# TG 22:2_34:1

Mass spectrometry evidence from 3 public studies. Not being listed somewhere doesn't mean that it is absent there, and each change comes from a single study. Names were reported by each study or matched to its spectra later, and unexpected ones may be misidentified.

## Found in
  T3M4 cells (Homo sapiens) | 1 study
  liver (Mus musculus) | 1 study
  liver tumor (Mus musculus) | 1 study

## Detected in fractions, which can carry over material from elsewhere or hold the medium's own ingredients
  SH-SY5Y cells, endolysosomes (Homo sapiens) | 1 study

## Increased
  high fat diet vs control diet, both PBS injected, in liver of adult male C57BL/6N mice: 8.9x (n=4)